# Tspan13 Tetraspanin-13 in Mus musculus

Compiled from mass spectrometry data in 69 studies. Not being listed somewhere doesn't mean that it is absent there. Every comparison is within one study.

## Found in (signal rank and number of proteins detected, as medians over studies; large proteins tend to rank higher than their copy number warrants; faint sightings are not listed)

- mast cells: rank 1500 of 6600 (1 study)
- pancreatic islets: rank 1600 of 5900 (3 studies, 1200 to 3300)
- brain endothelial cells: rank 1600 of 5500 (3 studies, 1500 to 3100)
- intestinal crypts: rank 1500 of 4100 (1 study)
- intestinal epithelial cells: rank 2000 of 7300 (1 study)
- Paneth cells (Mus musculus with Salmonella enterica): rank 1600 of 4600 (1 study)
- splenic red pulp macrophages: rank 2000 of 6400 (1 study)
- intestine: rank 2300 of 7800 (2 studies, 1700 to 2800)
- primary neurons: rank 2600 of 9200 (1 study)
- Paneth cells: rank 1900 of 4600 (1 study)
- small intestine epithelium: rank 2200 of 4900 (1 study)
- gastric epithelial cells: rank 2100 of 4400 (1 study)
- Neuro-2a cells: rank 1900 of 3500 (1 study)
- pancreas: rank 2900 of 7900 (1 study)
- prostate: rank 1900 of 3100 (2 studies, 1700 to 2100)
- submandibular gland: rank 2200 of 3900 (1 study)
- sublingual gland: rank 2300 of 3900 (1 study)
- spleen: rank 3200 of 7900 (2 studies, 3200 to 3300)
- stomach: rank 3300 of 8000 (2 studies, 3000 to 3600)
- spinal cord: rank 3100 of 6900 (1 study)
- proximal colon: rank 3000 of 5900 (1 study)
- colon epithelial cells: rank 2400 of 3900 (2 studies, 1900 to 3000)
- lung: rank 3300 of 6800 (6 studies, 1900 to 3800)
- colon: rank 3900 of 9400 (2 studies, 2400 to 5500)
- hippocampal neurons: rank 3700 of 8000 (1 study)
- cortical neurons: rank 3500 of 6500 (2 studies, 3100 to 3800)
- microglia: rank 3700 of 7000 (3 studies, 2700 to 5300)
- pancreatic cancer organoids: rank 3200 of 5100 (1 study)
- peritoneal mast cells: rank 3100 of 4700 (1 study)
- T cells: rank 3900 of 7400 (1 study)
- γδT17 cells: rank 3800 of 6100 (1 study)
- embryonic stem cells: rank 3900 of 6200 (2 studies, 2200 to 5600)
- distal colon: rank 3800 of 6000 (1 study)
- kidney glomerulus: rank 4800 of 8800 (1 study)
- ileum: rank 4000 of 6100 (1 study)
- CD4+ T cells: rank 4400 of 7200 (4 studies, 2900 to 4700)
- colon epithelium (Mus musculus with Citrobacter rodentium): rank 4100 of 6300 (1 study)
- spinal cord stem cell cultures: rank 4600 of 7700 (1 study)
- embryonic fibroblasts: rank 4200 of 6400 (1 study)
- hippocampus: rank 4500 of 6900 (2 studies, 4400 to 4600)
- cerebral cortex: rank 4500 of 6800 (2 studies, 4300 to 4800)
- small intestine: rank 4700 of 6900 (1 study)
- IMG microglial cells: rank 5300 of 8300 (1 study)
- thalamus: rank 5800 of 8800 (1 study)

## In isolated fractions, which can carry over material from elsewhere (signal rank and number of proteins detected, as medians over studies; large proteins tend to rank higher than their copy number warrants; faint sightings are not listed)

- hippocampus, synaptosomes: rank 620 of 8100 (1 study)
- cerebral cortex, cytosol: rank 720 of 8200 (1 study)
- cerebral cortex, synaptosomes: rank 830 of 8100 (1 study)
- hippocampus, cytosol: rank 990 of 7800 (1 study)
- brain, extracellular vesicles: rank 750 of 3700 (1 study)

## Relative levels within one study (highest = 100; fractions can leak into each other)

- microglia 100, cultured microglia 48, BV-2 cells 3

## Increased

- CD3/CD28 activation for 24 h vs non-stimulated, empty vector, in primary CD4+ T cells from mice transduced with an empty vector: 2.4x (n=4)
- CD3/CD28 activation for 48 h vs non-stimulated, empty vector, in primary CD4+ T cells from mice transduced with an empty vector: 3.4x (n=4)
- CD3/CD28 stimulation for 48 h vs not stimulated, Foxk1 knockout, in CD8+ T cells from wild-type mice: 2.5x (n=4)
- wild-type C. rodentium-attached cells (6 dpi) vs uninfected, in EpCAM+ colonic epithelial cells sorted from distal colon of C57BL/6 mice: 1.4x (n=3)
- Usp30 knockout vs wild type, both restimulated with anti-CD3 for 4.5 h, in in vitro activated cytotoxic T lymphocytes from mouse, maintained in IL-2: 1.5x (n=4)
- 72 h vs 0 h, in mouse embryonic stem cell-derived gastruloids: 1.6x (n=3)
- 96 h vs 0 h, in mouse embryonic stem cell-derived gastruloids: 2x (n=3)
- IgE and IL-4 vs untreated, in cultured primary mouse mast cells: 1.6x (n=4)
- IL-4 and IL-33 vs untreated, in cultured primary mouse mast cells: 1.6x (n=4)
- IgE, IL-4 and IL-33 vs untreated, in cultured primary mouse mast cells: 2x (n=4)

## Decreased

- LPS + IL-4 stimulation vs naive, in primary B cells from mouse lymph nodes, activated in culture: quantified only in naive (n=3)
- activated vs naive, in primary B cells from mouse lymph nodes: 2.1x (n=3)
- LPS and IL-4 (24 h) vs naive, in CD19+ B cells sorted from lymph nodes of adult C57BL/6 mice: 1.9x (n=3)
- anti-CD40 + IL-4 (40 h) vs naive, in B cells purified from lymph nodes of adult C57BL/6 mice: 2.5x (n=3)
- anti-IgM + anti-CD40 (40 h) vs naive, in B cells purified from lymph nodes of adult C57BL/6 mice: 1.5x (n=3)
- anti-IgM + anti-CD40 + IL-4 (40 h) vs naive, in B cells purified from lymph nodes of adult C57BL/6 mice: 2x (n=3)
- anti-IgM + IL-4 (40 h) vs naive, in B cells purified from lymph nodes of adult C57BL/6 mice: 2.9x (n=3)
- Compound 27 Elovl1 inhibitor (7 days) vs vehicle, in membrane fraction of bone marrow cells from INR leukemic mice co-cultured with bone marrow endothelial cells: 2.1x (n=3)
- 4 weeks vs 1 week of age, in brain of C57BL/6J mice: 2.2x (n=9)
- interleukin-4 (24 h) vs untreated, in wild type cells, in immortalized adult-derived mouse microglial (IMG) cells: 2.2x (n=3)
- LPS (24 h) vs untreated, in wild type cells, in immortalized adult-derived mouse microglial (IMG) cells: 1.5x (n=3)
- interleukin-4 (24 h) vs untreated, in Kdm5b knockout cells, in immortalized adult-derived mouse microglial (IMG) cells: 2.2x (n=3)
- LPS (24 h) vs untreated, in Kdm5b knockout cells, in immortalized adult-derived mouse microglial (IMG) cells: 1.8x (n=3)
- 4 weeks vs 1 week of age, in kidney of C57BL/6J mice: quantified only in 1 week (n=10)
- LPS-induced acute lung injury vs saline control, in lung tissue of adult male ICR mice: 1.8x (n=3)
- postnatal day 5 vs day 2, in oocytes isolated from mouse ovaries: 1.9x (n=6)
- cerulein-induced acute pancreatitis vs sham, in pancreas of mice: 1.8x (n=6)
- treated vs untreated, in proximal colon of mice: 1.8x (n=8)

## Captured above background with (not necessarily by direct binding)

- LysoTag lysosome IP vs mock IP, wild-type VPS35, in anti-HA pull-downs from immortalized mouse embryonic fibroblasts: quantified only in WT lysosome IP (n=6)
- LysoTag lysosome IP vs mock IP, VPS35 D620N, in anti-HA pull-downs from immortalized mouse embryonic fibroblasts: quantified only in D620N lysosome IP (n=6)

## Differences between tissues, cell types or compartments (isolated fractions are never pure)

- brain capillary fraction vs whole brain lysate, in Mus musculus: 3.9x higher (n=4)
- isolated brain endothelial cells vs full brain tissue, in Mus musculus: quantified only in Brain endothelial cells (n=4)
- exosomes vs parental cell lysate, in Mus musculus T-cell blasts: quantified only in CD4 exosomes (n=3)
- TIS vs parental cell lysate, in Mus musculus T-cell blasts: quantified only in CD8 TIS (n=3)
- exosomes vs parental cell lysate, in Mus musculus T-cell blasts: quantified only in CD8 exosomes (n=3)

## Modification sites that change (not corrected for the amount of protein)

- S143 phosphorylation (Q9D8C2): 4OHT induction of cRAF-ErT2 (2 h) vs non-induced, both with DMSO, in Erk1-knockout, Erk2-null mouse embryonic stem cells expressing analogue-sensitive Erk2 Q103A and inducible cRAF-ErT2: 2.2x lower (n=3)